Coiled-coil domain-containing protein 8 (Ccdc8), Rattus norvegicus

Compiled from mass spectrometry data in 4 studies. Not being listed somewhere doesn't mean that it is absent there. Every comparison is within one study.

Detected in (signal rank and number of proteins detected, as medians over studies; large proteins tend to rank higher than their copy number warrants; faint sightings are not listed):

* primitive heart tube | rank 3900 of 7100 (1 study)
* heart | rank 4600 of 6700 (1 study)

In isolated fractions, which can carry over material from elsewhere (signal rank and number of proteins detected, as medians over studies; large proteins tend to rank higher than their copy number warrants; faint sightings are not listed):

* L6 myoblasts, membranes | rank 460 of 6200 (1 study)

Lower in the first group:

* membrane-enriched fraction of rat L6 myoblast cell line differentiated into myotubes | 3 days of differentiation vs undifferentiated myoblasts | 1.7x (n=3)
* membrane-enriched fraction of rat L6 myoblast cell line differentiated into myotubes | 7-day myotubes vs undifferentiated myoblasts | 2.1x (n=3)

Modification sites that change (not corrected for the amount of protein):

* S217 phosphorylation (P62521): differentiated rat L6 myotubes | DNP vs untreated | 3.6x higher (n=4)
* S217 phosphorylation (P62521): differentiated rat L6 myotubes | aripiprazole vs untreated | 2.5x higher (n=4)
* S217 phosphorylation (P62521): differentiated rat L6 myotubes | hyperosmotic stress vs untreated | 1.7x higher (n=3)
* S226 phosphorylation (P62521): differentiated rat L6 myotubes | DNP vs untreated | 1.8x lower (n=4)
* S226 phosphorylation (P62521): differentiated rat L6 myotubes | TPA vs untreated | 6.1x higher (n=3)
* S226 phosphorylation (P62521): differentiated rat L6 myotubes | hyperosmotic stress vs untreated | 2.2x higher (n=3)
* T239 phosphorylation (P62521): differentiated rat L6 myotubes | aripiprazole vs untreated | quantified only in aripiprazole (n=4)